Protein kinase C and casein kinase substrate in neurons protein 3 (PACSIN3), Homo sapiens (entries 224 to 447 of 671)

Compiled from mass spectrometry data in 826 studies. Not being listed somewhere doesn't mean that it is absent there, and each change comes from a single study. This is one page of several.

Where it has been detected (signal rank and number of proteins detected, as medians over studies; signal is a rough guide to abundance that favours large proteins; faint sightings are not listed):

  OVCAR-8 cells  rank 2600 of 6300 (2 studies, 2400 to 2900)
  DLD-1 cells  rank 2900 of 7800 (4 studies, 1500 to 5100)
  colon cancer cells  rank 2600 of 6100 (1 study)
  dental pulp stem cells  rank 2200 of 4400 (1 study)
  MDA-MB-231 cells  rank 2500 of 5700 (20 studies, middle half 2000 to 2700)
  SK-MEL-2 cells  rank 2700 of 6600 (1 study)
  Panc 10.05 cells  rank 2500 of 5500 (1 study)
  MRC-5 cells (Homo sapiens with Simian adenovirus Y25 with Severe acute respiratory syndrome coronavirus 2)  rank 2600 of 5900 (1 study)
  451Lu cells  rank 2100 of 4000 (1 study)
  BxPC-3 cells  rank 1900 of 3400 (2 studies)
  MFM223 and MDA-MB-231 cells  rank 2800 of 6900 (1 study)
  cerebral organoids  rank 2700 of 6500 (4 studies, 1600 to 4600)
  SW620 cells  rank 2800 of 6800 (3 studies, 2100 to 3200)
  Huh7 cells (Homo sapiens with MERS coronavirus)  rank 2800 of 6900 (1 study)
  urothelial tumoroids  rank 2100 of 3800 (1 study)
  PC-3 cells  rank 2800 of 6600 (8 studies, middle half 2200 to 3100)
  hCMEC/D3 cells  rank 2500 of 5500 (2 studies, 1500 to 3500)
  keratinocytes  rank 2200 of 4100 (6 studies, 390 to 2400)
  AC16 cells  rank 2700 of 6500 (2 studies, 2600 to 2900)
  KCNR cells  rank 3200 of 8700 (1 study)
  A549 cells (Homo sapiens with Simian adenovirus Y25 with Severe acute respiratory syndrome coronavirus 2)  rank 2700 of 6400 (1 study)
  breast tumor  rank 2400 of 4900 (3 studies, 1300 to 2600)
  OE19 cells  rank 1900 of 3200 (1 study)
  diffuse intrinsic pontine glioma cells  rank 2100 of 3800 (1 study)
  U-87 MG cells  rank 3000 of 7900 (2 studies, 2700 to 3400)
  WM239A cells  rank 2900 of 7200 (1 study)
  HAP1 cells  rank 2900 of 7100 (11 studies, middle half 2300 to 3200)
  iPSC-derived cardiac cells  rank 2900 of 6800 (1 study)
  A431/CCKBR cells  rank 2100 of 3500 (1 study)
  induced hepatocytes  rank 2700 of 5900 (1 study)
  tumor  rank 2700 of 6200 (1 study)
  astrocytes  rank 2400 of 4800 (2 studies)
  HK-2 cells  rank 2400 of 4600 (2 studies, 1900 to 2900)
  podocytes  rank 1900 of 2900 (1 study)
  ARPE-19 cells  rank 2800 of 6600 (2 studies, 2700 to 3000)
  Calu-3 cells  rank 3000 of 7400 (2 studies, 2100 to 3900)
  organotypic epidermis  rank 2900 of 6700 (1 study)
  UPMD2 cells  rank 2000 of 3200 (1 study)
  LS1034 cells  rank 3100 of 7900 (1 study)
  renal proximal tubular epithelial cells (Homo sapiens with BK polyomavirus)  rank 3100 of 7500 (1 study)
  NCI-H1975 cells  rank 3100 of 7900 (1 study)
  Huh-7 Lunet cells  rank 1800 of 2700 (1 study)
  skin  rank 2400 of 4700 (5 studies, 570 to 3200)
  Hs 766T cells  rank 1800 of 2700 (1 study)
  epidermis of skin equivalent  rank 2100 of 3700 (1 study)
  HEK293T cells  rank 2800 of 6300 (30 studies, middle half 2500 to 3700)
  KURAMOCHI cells  rank 2500 of 5100 (1 study)
  aortic smooth muscle cells  rank 2600 of 5300 (1 study)
  entorhinal cortex  rank 2500 of 4800 (1 study)
  iPSC-derived astrocytes  rank 3000 of 6900 (2 studies, 2600 to 3300)
  OMM2.3 cells  rank 2000 of 3300 (1 study)
  iPSC-derived retinal pigment epithelium  rank 3100 of 7600 (1 study)
  lentoid bodies  rank 3300 of 8700 (1 study)
  IGROV1 cells  rank 2600 of 5200 (1 study)
  renal proximal tubular epithelial cells  rank 3100 of 7500 (1 study)
  RPE1 cells  rank 2600 of 5100 (2 studies, 2400 to 2800)
  iPSC-derived podocytes  rank 2100 of 3400 (1 study)
  RH36 cells  rank 2400 of 4300 (1 study)
  SQ20B cells  rank 2100 of 3200 (1 study)
  HEK293T cells (Homo sapiens with Severe acute respiratory syndrome coronavirus 2)  rank 2600 of 5200 (1 study)
  amniotic fluid cells  rank 1900 of 2700 (1 study)
  Ewing sarcoma cells  rank 3100 of 7300 (1 study)
  U937 cells  rank 2700 of 5400 (4 studies, 1700 to 3600)
  A549 cells  rank 3000 of 6900 (21 studies, middle half 2700 to 3600)
  SCC-25 cells  rank 2100 of 3300 (1 study)
  GP2d cells  rank 2900 of 6200 (1 study)
  SK-MEL-28 cells  rank 3800 of 11000 (1 study)
  pluripotent stem cells  rank 2800 of 5600 (1 study)
  22Rv1 cells  rank 2800 of 5600 (6 studies, 930 to 3500)
  skin fibroblasts  rank 2700 of 5100 (4 studies, 2100 to 3800)
  iPSC-derived cardiomyocytes  rank 3000 of 6400 (4 studies, 2600 to 3100)
  foreskin fibroblasts  rank 3200 of 7200 (1 study)
  tear fluid  rank 2000 of 3000 (3 studies, 1300 to 2100)
  HSMM-C3 cells  rank 2400 of 4100 (1 study)
  HFFF2 cells (Homo sapiens with Human betaherpesvirus 5)  rank 3100 of 6800 (1 study)
  BT40 cells  rank 2600 of 4600 (1 study)
  MIA PaCa-2 cells  rank 2900 of 6100 (8 studies, middle half 2200 to 3400)
  OV231 cells  rank 3200 of 7200 (1 study)
  cancer-associated fibroblasts  rank 3100 of 6700 (2 studies, 2600 to 3500)
  thyroid gland  rank 2400 of 4100 (2 studies)
  OV81.2 cells  rank 3200 of 7200 (1 study)
  OE33 cells  rank 2500 of 4600 (2 studies, 1700 to 3400)
  prostate  rank 2600 of 4700 (2 studies, 1300 to 3800)
  fibroblasts (Homo sapiens with Murine respirovirus)  rank 3200 of 7300 (1 study)
  anterior lens capsule  rank 2800 of 5500 (1 study)
  mitral valve  rank 2100 of 3000 (1 study)
  NIH:OVCAR-3 cells  rank 2700 of 4900 (1 study)
  coronary artery smooth muscle cells  rank 2300 of 3600 (2 studies, 2200 to 2400)
  Calu-3 cells (Homo sapiens with Severe acute respiratory syndrome coronavirus 2)  rank 3300 of 7400 (4 studies, 2200 to 4100)
  OKF6/TERT1 cells  rank 2500 of 4100 (1 study)
  DAOY cells  rank 3200 of 7000 (1 study)
  COR-L24 cells  rank 3500 of 8500 (1 study)
  prefrontal cortex  rank 3500 of 8500 (1 study)
  olfactory bulb  rank 2200 of 3300 (1 study)
  ES-2 cells  rank 2700 of 4800 (1 study)
  IMR-90 cells  rank 3300 of 7500 (1 study)
  NBL-S cells  rank 2400 of 3900 (1 study)
  RD cells  rank 3400 of 7700 (2 studies, 2600 to 4200)
  H460 cells  rank 2700 of 4800 (2 studies, 1800 to 3500)
  SNU-C5 cells (Homo sapiens with Escherichia coli)  rank 3700 of 9100 (1 study)
  kidney tubules  rank 2700 of 5000 (1 study)
  cholangiocytes  rank 3400 of 7500 (1 study)
  fibroblasts  rank 3300 of 7000 (4 studies, 2200 to 3800)
  VCaP cells  rank 3100 of 6300 (2 studies)
  143B cells  rank 2600 of 4500 (1 study)
  MNT-1 cells  rank 3000 of 5800 (2 studies, 1700 to 4300)
  KM12 cells  rank 3200 of 6700 (1 study)
  BJ-5ta cells  rank 3200 of 6400 (1 study)
  MelJuSo cells  rank 3200 of 6700 (1 study)
  blastocyst  rank 3000 of 5800 (1 study)
  JSQ-3 cells  rank 2300 of 3300 (1 study)
  cardiac organoids  rank 2800 of 5000 (2 studies, 2100 to 3500)
  PEO1 cells  rank 3200 of 6300 (1 study)
  hippocampus  rank 2700 of 4700 (2 studies, 2600 to 2900)
  kidney  rank 2700 of 4500 (3 studies, 2200 to 2700)
  perirhinal cortex  rank 2800 of 4900 (1 study)
  SNU-387 cells  rank 3200 of 6300 (2 studies, 2100 to 4200)
  pancreatic islets  rank 3000 of 5800 (2 studies, 1900 to 4200)
  H441 cells  rank 3500 of 7700 (2 studies, 3400 to 3600)
  LM2 cells  rank 3400 of 7400 (1 study)
  embryoid bodies  rank 3400 of 7200 (1 study)
  breast  rank 3300 of 6600 (2 studies, 2000 to 4600)
  AsPC-1 cells  rank 3000 of 5300 (2 studies, 2000 to 4000)
  lung tumor  rank 3300 of 6600 (3 studies, 2500 to 4000)
  LX-2 cells  rank 3500 of 7300 (2 studies, 2900 to 4000)
  kidney organoids  rank 2400 of 3500 (1 study)
  HCCLM3 cells  rank 3100 of 5800 (1 study)
  brainstem  rank 2600 of 4000 (1 study)
  brain microvascular endothelial cells  rank 3200 of 6300 (2 studies, 1900 to 4600)
  CuFi-5 cells  rank 2500 of 3700 (1 study)
  QH cells  rank 2500 of 3500 (1 study)
  bone marrow mesenchymal stromal cells  rank 3200 of 5800 (1 study)
  HFF-1 cells  rank 3500 of 7200 (2 studies, 3400 to 3700)
  A549 cells (Homo sapiens with Severe acute respiratory syndrome coronavirus 2)  rank 3300 of 6000 (2 studies, 3000 to 3500)
  retinal pigment epithelium  rank 3600 of 7100 (1 study)
  SNU-C5 cells  rank 3800 of 8000 (1 study)
  SKOV3-IP1 cells  rank 3400 of 6300 (1 study)
  mammary epithelial and breast cancer cell lines  rank 2800 of 4300 (1 study)
  differentiated neural progenitor cells  rank 3300 of 5900 (1 study)
  exocrine pancreas parenchyma  rank 3300 of 5900 (1 study)
  synovial membrane  rank 3500 of 7000 (1 study)
  HFFF-TERT fibroblasts  rank 3500 of 6900 (2 studies, 3300 to 3700)
  HFFF-TERT fibroblasts (Homo sapiens with Vaccinia virus)  rank 3600 of 6900 (2 studies, 3200 to 3900)
  HLE-B3 cells  rank 2900 of 4600 (1 study)
  Jurkat cells  rank 3700 of 7500 (7 studies, 2800 to 4700)
  D283 Med cells  rank 4200 of 9600 (1 study)
  pancreatic tumor  rank 3900 of 8200 (2 studies, 3300 to 4500)
  Ewing sarcoma xenograft tumors (Homo sapiens with Mus musculus)  rank 3200 of 5600 (1 study)
  SUM159PT cells  rank 3500 of 6400 (3 studies, 3100 to 3800)
  hippocampal graft (Homo sapiens with Mus musculus)  rank 3800 of 7600 (1 study)
  T24 cells  rank 3300 of 5700 (3 studies, 1200 to 4000)
  HPAC cells  rank 3400 of 6100 (1 study)
  bladder cancer cell lines  rank 3100 of 4900 (1 study)
  AC16 cells (Homo sapiens with Severe acute respiratory syndrome coronavirus 2)  rank 2900 of 4400 (1 study)
  bile duct  rank 3000 of 4600 (1 study)
  cultured breast cell line  rank 3700 of 6900 (1 study)
  TIG-3 cells  rank 3600 of 6700 (1 study)
  DU145 cells  rank 3500 of 6200 (2 studies, 3300 to 3700)
  ovarian tumor  rank 3700 of 6800 (2 studies, 3600 to 3800)
  DKFZ-BT66 cells  rank 3400 of 5700 (1 study)
  HUVEC  rank 4100 of 8500 (3 studies, 4000 to 5100)
  CA1 region of hippocampus  rank 3200 of 5300 (1 study)
  mammary xenograft tumor (Homo sapiens with Mus musculus)  rank 4000 of 8100 (1 study)
  GAMG cells  rank 3800 of 7000 (2 studies, 2900 to 4600)
  liver spheroids  rank 3500 of 5900 (1 study)
  Kasumi-1 cells  rank 3500 of 5900 (1 study)
  HPAF-II cells  rank 3200 of 4900 (1 study)
  DKFZ-BT40 cells  rank 3400 of 5600 (1 study)
  fibroblasts (Homo sapiens with Human betaherpesvirus 5)  rank 3800 of 6900 (1 study)
  SK-N-SH cells (Homo sapiens with Severe acute respiratory syndrome coronavirus 2)  rank 3100 of 4600 (1 study)
  pancreatic neuroendocrine neoplasm  rank 3800 of 7000 (1 study)
  A549-ACE2 cells  rank 3500 of 5700 (3 studies, 3400 to 3800)
  ovarian carcinoma  rank 3100 of 4400 (1 study)
  A549-ACE2 cells (Homo sapiens with Severe acute respiratory syndrome coronavirus 2)  rank 3500 of 5700 (3 studies, 3300 to 3900)
  LNCaP cells  rank 3800 of 6600 (3 studies, 3600 to 4100)
  dermal lymphatic endothelial cells  rank 3200 of 4600 (1 study)
  PNT1A cells  rank 3400 of 5300 (1 study)
  LS174T cells  rank 3600 of 6000 (1 study)
  A549-ACE2 cells (Homo sapiens with Severe acute respiratory syndrome-related coronavirus)  rank 3600 of 5700 (1 study)
  SKM-1 cells  rank 3700 of 6000 (1 study)
  intestinal organoid monolayers (Homo sapiens with microbial community)  rank 3800 of 6300 (1 study)
  brain endothelial cells  rank 4400 of 8500 (1 study)
  SK-N-BE(2) cells (Homo sapiens with Human alphaherpesvirus 3)  rank 3600 of 5600 (1 study)
  HEK293 Flp-In cells  rank 4400 of 8400 (1 study)
  liver metastasis  rank 4100 of 7000 (1 study)
  OCI-AML5 cells  rank 3800 of 5900 (1 study)
  temporal cortex  rank 3600 of 5300 (1 study)
  EA.hy926 cells  rank 4400 of 7900 (2 studies, 4100 to 4700)
  kidney endothelial cells  rank 4600 of 8500 (1 study)
  HUVEC-CS cells  rank 3800 of 5900 (1 study)
  HL-60 cells  rank 3800 of 5900 (1 study)
  NB4 cells  rank 3900 of 6000 (1 study)
  endothelial colony forming cells  rank 4600 of 8300 (1 study)
  cervical squamous cell carcinoma cells  rank 4000 of 6300 (1 study)
  aortic endothelial cells  rank 4700 of 8600 (1 study)
  giant cell tumor of bone cells  rank 4300 of 7000 (1 study)
  osteosarcoma cells  rank 4300 of 7100 (1 study)
  SEM cells  rank 4600 of 8100 (1 study)
  K562 cells  rank 4500 of 7700 (8 studies, middle half 4000 to 4700)
  blood outgrowth endothelial cells  rank 4700 of 8300 (1 study)
  RS4;11 cells  rank 4000 of 5800 (1 study)
  SH-SY5Y cells  rank 4500 of 7500 (11 studies, middle half 3800 to 4600)
  HT-29 cells  rank 4500 of 7500 (3 studies, 1700 to 5300)
  GSC456 glioblastoma stem cells  rank 4400 of 7000 (1 study)
  lung endothelial cells  rank 4900 of 8500 (1 study)
  liver endothelial cells  rank 4800 of 8400 (1 study)
  iPSC-derived astrocytes (Homo sapiens with JC polyomavirus)  rank 4600 of 7600 (1 study)
  A549-hACE2 cells (Homo sapiens with Severe acute respiratory syndrome coronavirus 2)  rank 4400 of 6700 (1 study)
  MEG-01 cells  rank 4600 of 7400 (1 study)
  AML cells  rank 4400 of 6600 (1 study)
  A549-hACE2 cells  rank 4400 of 6700 (1 study)
  Panc-1 cells  rank 4800 of 7800 (3 studies, 3200 to 5000)
  enteroids  rank 4300 of 6300 (1 study)
  skin tumor  rank 4500 of 6500 (1 study)
  brain  rank 4400 of 6300 (1 study)
  iPSC-derived endothelial cells  rank 4600 of 6700 (1 study)
  jejunal enteroids  rank 4700 of 6700 (1 study)
  colorectal tumor  rank 5700 of 10000 (1 study)
  LP-1 cells  rank 5200 of 8100 (1 study)
  colon organoids  rank 5000 of 7500 (1 study)
  NCI-H660 cells  rank 5700 of 9500 (1 study)
  Flp-In 293 cells  rank 5100 of 7700 (1 study)
  NB1 cells  rank 5400 of 8300 (2 studies, 4600 to 6100)
  iPSC-derived neural cells  rank 5500 of 8300 (1 study)